Title: PF3D7_1311100 – Meiosis-specific nuclear structural protein 1 in Plasmodium falciparum

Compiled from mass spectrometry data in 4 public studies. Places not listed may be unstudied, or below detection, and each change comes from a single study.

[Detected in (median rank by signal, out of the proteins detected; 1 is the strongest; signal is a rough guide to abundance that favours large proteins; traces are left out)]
- stage V gametocytes — no. 410 of 2300 (1 study)
- cultured cells — no. 590 of 4100 (1 study)
- gametocytes — no. 2100 of 4700 (1 study)

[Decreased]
- GID2 knockout vs wild type — Plasmodium falciparum parasites in cultured human red blood cells, whole cell lysate — 2.3-fold (n=5)
- GD1 knockout vs wild type, day 3 — Plasmodium falciparum gametocytes in cultured human red blood cells — 1.8-fold (n=5)
- GD1 knockout vs wild type, day 5 — Plasmodium falciparum gametocytes in cultured human red blood cells — 1.9-fold (n=5)
- DPL deletion vs wild type, day 6 — Plasmodium falciparum IGP2 gametocytes in cultured human red blood cells — 4.4-fold (n=4)
- DPL deletion vs wild type, day 9 — Plasmodium falciparum IGP2 gametocytes in cultured human red blood cells — 4.5-fold (n=4)
- DPL deletion vs wild type, day 12 — Plasmodium falciparum IGP2 gametocytes in cultured human red blood cells — 6-fold (n=4)

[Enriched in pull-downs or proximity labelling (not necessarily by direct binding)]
- SPM3-BirA*-GFP pull-down vs parental control pull-down — streptavidin pull-downs from Plasmodium falciparum 3D7-iGP stage III gametocytes grown in human erythrocytes — 2.4-fold (n=3)
- Pfs230-FLAG pull-down vs wild-type (untagged) pull-down — anti-FLAG pull-downs from stage V gametocytes of Plasmodium falciparum NF54/iGP2 — 2-fold (n=3)